Necab1 N-terminal EF-hand calcium-binding protein 1 in Mus musculus

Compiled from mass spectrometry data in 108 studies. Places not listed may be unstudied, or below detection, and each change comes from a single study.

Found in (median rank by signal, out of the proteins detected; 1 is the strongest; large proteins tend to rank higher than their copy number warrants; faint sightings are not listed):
- thalamus  no. 1700 of 8800 (1 study)
- nucleus accumbens  no. 1500 of 3400 (2 studies, 1000 to 1900)
- striatum  no. 1900 of 5700 (7 studies, 1200 to 3500)
- cerebral cortex  no. 2000 of 6300 (11 studies, middle half 1900 to 2700)
- subcutaneous white adipose tissue  no. 2200 of 6100 (1 study)
- forebrain excitatory neurons  no. 2000 of 4700 (1 study)
- primary neurons  no. 2800 of 9200 (1 study)
- brain  no. 2300 of 5600 (35 studies, middle half 1900 to 2900)
- dorsal root ganglion  no. 2900 of 8800 (2 studies)
- frontal cortex  no. 2300 of 5400 (2 studies, 1800 to 2700)
- cortex  no. 2400 of 5400 (2 studies, 2300 to 2500)
- hypothalamus  no. 2600 of 6300 (5 studies, 580 to 3900)
- corpus callosum  no. 2400 of 5100 (2 studies, 2200 to 2500)
- gonadal adipose tissue  no. 2700 of 6400 (1 study)
- prefrontal cortex  no. 2700 of 6200 (3 studies, 2100 to 2900)
- hippocampus  no. 2600 of 5500 (21 studies, middle half 2200 to 2900)
- cortical neurons  no. 3200 of 6900 (3 studies, 3100 to 4100)
- retina  no. 3800 of 7300 (3 studies, 2200 to 4200)
- liver  no. 3500 of 6100 (8 studies, middle half 3100 to 4600)
- bone marrow  no. 3800 of 6200 (1 study)

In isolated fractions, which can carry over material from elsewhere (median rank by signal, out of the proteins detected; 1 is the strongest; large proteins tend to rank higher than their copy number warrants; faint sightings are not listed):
- cortical neuron soma, soma  no. 960 of 5800 (1 study)
- cerebral cortex, cytosol  no. 1300 of 8200 (1 study)
- cortical neuron neurites, neurites  no. 1000 of 4500 (1 study)
- hippocampus, cytosol  no. 1800 of 7800 (1 study)

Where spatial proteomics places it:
- cytoplasm  liver

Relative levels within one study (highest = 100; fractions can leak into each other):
- cerebral cortex 100, hippocampus 57, cerebellum 24
- brain 100, liver 32, kidney 10
- subcutaneous white adipose tissue 100, gonadal adipose tissue 76, kidney 39, bone marrow 38, down to stomach 19
- dorsal root ganglion 100, sciatic nerve 96, dorsal spinal cord 60
- striatum 100, septum 77, frontal cortex 71, hippocampus 71, down to cerebellum 5

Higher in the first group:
- NPLC0393 vs no NPLC0393, both with CCl4 [liver of male C57BL/6 mice]: 1.5x (n=3)
- p62 T352A knock-in vs p62 wild type, both with hepatocyte Atg7 knockout [cytoplasmic fraction of livers from 3-month-old C57BL/6 mice]: 5.2x
- C26 tumour-bearing cachexia vs PBS control, both vehicle-treated [liver of adult male CD2F1 mice]: 1.8x (n=4)

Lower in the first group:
- pilocarpine-induced status epilepticus vs mock treatment, both 24 h after, diazepam given to both [hippocampus of adult male C57BL/6N mice]: 1.6x (n=4)
- CCl4 vs olive oil control [liver of male C57BL/6 mice]: 1.6x (n=3)
- hepatocyte-specific Atg7 knockout vs control [cytoplasmic fraction of livers from 3-month-old C57BL/6 mice]: 3.3x
- 24 h 2D culture of primary hepatocytes vs whole liver [primary hepatocytes isolated from liver of adult male C57BL/6NTac mice and 2D-cultured vs liver of adult male C57BL/6NTac mice]: quantified only in Liver (n=8)

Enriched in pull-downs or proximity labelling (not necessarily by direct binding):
- TH-Cre;Rosa26-TurboID biotinylated-protein pull-down vs wild-type without TurboID [streptavidin pull-downs from brainstem of adult mice]: quantified only in TurboID mice (n=3)
- R3 peptide pull-down vs A3 control peptide pull-down [pull-downs with biotinylated peptides from sciatic nerve axoplasm of mice]: quantified only in R3 peptide (n=3)
- R4 peptide pull-down vs N4 control peptide pull-down [pull-downs with biotinylated peptides from sciatic nerve axoplasm of mice]: quantified only in R4 peptide (n=3)

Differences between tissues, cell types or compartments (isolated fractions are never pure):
- brain capillary fraction vs whole brain lysate [Mus musculus]: quantified only in whole brain (n=4)
- isolated brain endothelial cells vs full brain tissue [Mus musculus]: quantified only in Full brain (n=4)
- cerebellum vs frontal cortex [Mus musculus]: 15x lower (n=8)
- dorsal spinal cord vs dorsal root ganglia [Mus musculus]: 1.6x lower (n=6)
- hippocampus vs cerebral cortex [Mus musculus]: 2.5x lower (n=16)
- kidney vs brain [Mus musculus]: 9.9x lower (n=2)
- liver vs brain [Mus musculus]: 3.1x lower (n=2)

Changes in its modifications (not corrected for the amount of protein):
- S14 phosphorylation (Q8BG18): pilocarpine-induced status epilepticus vs mock treatment, both 24 h after, diazepam given to both [hippocampus of adult male C57BL/6N mice]: 1.7x lower (n=4)